Clostridioides difficile Glutathione hydrolase proenzyme (ggt) [Q18C54]

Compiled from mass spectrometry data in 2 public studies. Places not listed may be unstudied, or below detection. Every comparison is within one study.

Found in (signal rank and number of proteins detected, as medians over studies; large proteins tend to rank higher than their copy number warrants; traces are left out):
cultured cells (Clostridioides difficile with Agathobacter rectalis)  #840 of 1700 (1 study)
cultured cells  #1000 of 1500 (2 studies, 780 to 1200)

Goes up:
co-culture with Agathobacter rectalis vs mono-culture [Clostridioides difficile 630 grown anaerobically in mGAM medium]: 1.9-fold (n=4)